Title: Uba2 – SUMO-activating enzyme subunit in Drosophila melanogaster

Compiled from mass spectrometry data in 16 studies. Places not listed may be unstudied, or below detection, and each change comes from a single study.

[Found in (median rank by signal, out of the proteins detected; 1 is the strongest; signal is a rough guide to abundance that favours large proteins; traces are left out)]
* embryo: no. 230 of 1600 (1 study)
* S2R+ cells: no. 420 of 4200 (1 study)
* S2 cells (Drosophila melanogaster with Cricket paralysis virus): no. 320 of 1400 (1 study)
* S2 cells: no. 350 of 1400 (1 study)
* testis: no. 1400 of 5700 (1 study)
* midgut: no. 1100 of 2400 (1 study)
* head: no. 1700 of 5300 (3 studies, 990 to 1700)
* prepupa: no. 2000 of 6900 (1 study)
* whole body: no. 1900 of 4900 (2 studies, 1000 to 2800)
* larva: no. 2200 of 5100 (2 studies, 1500 to 2900)

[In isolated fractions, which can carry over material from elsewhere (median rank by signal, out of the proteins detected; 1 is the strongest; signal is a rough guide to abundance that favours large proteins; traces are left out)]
* L2-4 cells, cytoplasm: no. 390 of 3300 (1 study)
* L2-4 cells, soluble nuclear extract: no. 540 of 3800 (1 study)
* L2-4 cells, chromatin: no. 550 of 3400 (1 study)
* L2-4 cells, membranes: no. 640 of 3900 (1 study)

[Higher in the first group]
* dissected guts of adult female Drosophila melanogaster | P. entomophila infection (16 h) vs uninfected | 1.8-fold (n=5)
* indirect flight muscles of adult Drosophila melanogaster | salm knockdown vs wild type | 1.8-fold (n=2)

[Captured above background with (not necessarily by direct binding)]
* immunoprecipitates from synaptosome preparations of adult Drosophila melanogaster heads | anti-BRP immunoprecipitation vs IgG control | 9.3-fold (n=4)
* anti-FLAG pull-downs from Drosophila melanogaster S2 cells | Flag-Blanks pull-down vs untagged parental cells | quantified only in Flag-Blanks (n=3)